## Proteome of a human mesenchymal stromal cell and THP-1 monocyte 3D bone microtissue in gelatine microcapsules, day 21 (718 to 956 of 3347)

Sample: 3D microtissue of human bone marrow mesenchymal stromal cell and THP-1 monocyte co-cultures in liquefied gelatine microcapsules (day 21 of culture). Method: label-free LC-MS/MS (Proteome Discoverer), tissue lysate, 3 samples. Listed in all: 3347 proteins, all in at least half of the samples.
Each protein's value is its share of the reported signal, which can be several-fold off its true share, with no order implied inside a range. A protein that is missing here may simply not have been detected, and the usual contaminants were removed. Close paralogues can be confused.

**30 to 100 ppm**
• ACAA2 [P42765]
• ACAT1 [P24752]
• ACAT2 [Q9BWD1]
• ACOT2 [P49753]
• ACOX1 [Q15067]
• ACSL1 [P33121]
• ACSL3 [O95573]
• ACTR1A [P61163]
• ADAM10 [O14672]
• ADAMTS1 [Q9UHI8]
• ADPGK [Q9BRR6]
• AEBP1 [Q8IUX7]
• AK1 [P00568]
• ALDH18A1 [P54886]
• ALDOC [P09972]
• AP1B1 [Q10567]
• APOD [P05090]
• ARL6IP1 [Q15041]
• ATP5PO [P48047]
• ATP6AP1 [Q15904]
• ATP6V0D1 [P61421]
• ATP6V1D [Q9Y5K8]
• BLVRA [P53004]
• BUB3 [O43684]
• BZW1 [Q7L1Q6]
• C4A [P0C0L4]
• CACYBP [Q9HB71]
• CALM3 [P0DP25]
• CAMK2D [Q13557]
• CARS1 [P49589]
• CAST [P20810]
• CBR1 [P16152]
• CBX5 [P45973]
• CD109 [Q6YHK3]
• CD276 [Q5ZPR3]
• CD36 [P16671]
• CD38 [P28907]
• CD55 [P08174]
• CD9 [P21926]
• CD99 [P14209]
• CNDP2 [Q96KP4]
• COASY [Q13057]
• COL4A2 [P08572]
• CPM [P14384]
• CRAT [P43155]
• CSDE1 [O75534]
• CSE1L [P55060]
• CTNNB1 [P35222]
• CTSC [P53634]
• CTSS [P25774]
• CYFIP1 [Q7L576]
• CYRIB [Q9NUQ9]
• DAD1 [P61803]
• DCTN1 [Q14203]
• DEK [P35659]
• DHCR7 [Q9UBM7]
• DHRS7 [Q9Y394]
• DLST [P36957]
• DNAJA1 [P31689]
• DNAJB1 [P25685]
• DNAJC3 [Q13217]
• DPP3 [Q9NY33]
• DPYD [Q12882]
• DSTN [P60981]
• DYNC1I2 [Q13409]
• EHD2 [Q9NZN4]
• EIF3C [Q99613]
• EIF3D [O15371]
• EIF3G [O75821]
• EIF3I [Q13347]
• EIF4A2 [Q14240]
• EIF5 [P55010]
• ENPP1 [P22413]
• ENSEMBL:ENSBTAP00000034412 (Bos taurus) similar to C4b-binding protein alpha chain
• ENSEMBL:ENSBTAP00000037665 (Bos taurus) similar to Pregnancy zone protein, partial
• EPB41L2 [O43491]
• ERGIC3 [Q9Y282]
• ERP29 [P30040]
• ESD [P10768]
• ESYT2 [A0FGR8]
• F9 [P00740]
• FAU [P62861]
• FERMT2 [Q96AC1]
• FLOT1 [O75955]
• FST [P19883]
• GAA [P10253]
• GALNT5 [Q7Z7M9]
• GART [P22102]
• GCN1 [Q92616]
• GFPT1 [Q06210]
• GGH [Q92820]
• GLB1 [P16278]
• GLO1 [Q04760]
• GSS [P48637]
• GSTM3 [P21266]
• GSTP1 [P09211]
• GUSB [P08236]
• HEXA [P06865]
• HMGN1 [P05114]
• HNRNPK [P61978]
• HSD17B10 [Q99714]
• HSPE1 [P61604]
• IGFBP5 [P24593]
• IMMT [Q16891]
• IMPDH2 [P12268]
• IPO5 [O00410]
• ITGAM [P11215]
• ITGB3 [P05106]
• KARS1 [Q15046]
• LBR [Q14739]
• LIMA1 [Q9UHB6]
• LONP1 [P36776]
• LPCAT2 [Q7L5N7]
• MACF1 [Q9UPN3]
• MAN2B1 [O00754]
• MAT2A [P31153]
• MGST3 [O14880]
• MNDA [P41218]
• MTCH2 [Q9Y6C9]
• MYO18A [Q92614]
• NCAPG2 [Q86XI2]
• NCEH1 [Q6PIU2]
• NDUFS1 [P28331]
• NIBAN2 [Q96TA1]
• NOP58 [Q9Y2X3]
• NRDC [O43847]
• NRP1 [O14786]
• NSDHL [Q15738]
• NUDC [Q9Y266]
• NUP107 [P57740]
• OSTC [Q9NRP0]
• PABPC4 [Q13310]
• PAFAH1B1 [P43034]
• PDAP1 [Q13442]
• PDHA1 [P08559]
• PDLIM5 [Q96HC4]
• PEBP1 [P30086]
• PI4K2A [Q9BTU6]
• PICALM [Q13492]
• PLAUR [Q03405]
• PLEK [P08567]
• PLXNB2 [O15031]
• POR [P16435]
• PPCS [Q9HAB8]
• PPP1CA [P62136]
• PPP2R1A [P30153]
• PPT1 [P50897]
• PRDX6 [P30041]
• PRKCD [Q05655]
• PRPF19 [Q9UMS4]
• PRPF40A [O75400]
• PSAT1 [Q9Y617]
• PSMB5 [P28074]
• PSMB6 [P28072]
• PSMC5 [P62195]
• PTGFRN [Q9P2B2]
• PURA [Q00577]
• PYGB [P11216]
• QARS1 [P47897]
• RAB1B [Q9H0U4]
• RAB27A [P51159]
• RAB6A [P20340]
• RAB8A [P61006]
• RABL6 [Q3YEC7]
• RALA [P11233]
• RALY [Q9UKM9]
• RCN1 [Q15293]
• RECK [O95980]
• RPL13A [P40429]
• RPL19 [P84098]
• RPL27A [P46776]
• RPL28 [P46779]
• RPL29 [P47914]
• RPL34 [P49207]
• RPL35A [P18077]
• RPL36 [Q9Y3U8]
• RPL37A [P61513]
• RPL38 [P63173]
• RPS23 [P62266]
• RPS27 [P42677]
• RPS5 [P46782]
• RRAS [P10301]
• RTN3 [O95197]
• RUVBL1 [Q9Y265]
• RUVBL2 [Q9Y230]
• S100A4 [P26447]
• SAMHD1 [Q9Y3Z3]
• SAMM50 [Q9Y512]
• SBDS [Q9Y3A5]
• SCAMP2 [O15127]
• SEC22B [O75396]
• SEC23A [Q15436]
• SEC63 [Q9UGP8]
• SEPTIN2 [Q15019]
• SERPINB1 [P30740]
• SF3B1 [O75533]
• SF3B2 [Q13435]
• SFXN1 [Q9H9B4]
• SLC17A5 [Q9NRA2]
• SLC25A24 [Q6NUK1]
• SLC44A1 [Q8WWI5]
• SLC44A2 [Q8IWA5]
• SLU7 [O95391]
• SMC2 [O95347]
• SNRNP200 [O75643]
• SNRPD2 [P62316]
• SNX2 [O60749]
• SPCS2 [Q15005]
• SRGN [P10124]
• SRP72 [O76094]
• SRSF2 [Q01130]
• SRSF3 [P84103]
• SSR1 [P43307]
• SSRP1 [Q08945]
• TFAM [Q00059]
• TFPI [P10646]
• THRAP3 [Q9Y2W1]
• TM9SF4 [Q92544]
• TMCO1 [Q9UM00]
• TMED3 [Q9Y3Q3]
• TMED4 [Q7Z7H5]
• TMEM165 [Q9HC07]
• TMEM205 [Q6UW68]
• TMEM87A [Q8NBN3]
• TMSB4X [P62328]
• TOMM40 [O96008]
• TTN [Q8WZ42]
• TUBB3 [Q13509]
• TWF2 [Q6IBS0]
• UBA6 [A0AVT1]
• UBR4 [Q5T4S7]
• UPF1 [Q92900]
• USO1 [O60763]
• VAMP8 [Q9BV40]
• WNT5A [P41221]
• XPNPEP1 [Q9NQW7]
• YBX2 [Q9Y2T7]
• YKT6 [O15498]
• YWHAB [P31946]